Cryptococcus neoformans Endoribonuclease L-PSP (CNAG_04066)

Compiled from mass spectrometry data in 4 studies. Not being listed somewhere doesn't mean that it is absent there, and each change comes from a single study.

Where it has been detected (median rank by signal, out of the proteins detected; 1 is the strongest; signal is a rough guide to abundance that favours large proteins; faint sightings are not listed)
  cultured cells — rank 510 of 2700 (3 studies, 100 to 780)

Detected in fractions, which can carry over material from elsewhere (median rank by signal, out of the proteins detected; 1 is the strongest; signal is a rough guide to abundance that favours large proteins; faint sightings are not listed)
  cultured cells, cytoplasm — rank 87 of 820 (1 study)

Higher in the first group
  DMEM at 37°C and 5% CO2 vs YPD at 30°C, wild type [Cryptococcus neoformans KN99 cells]: 2.1x (n=4)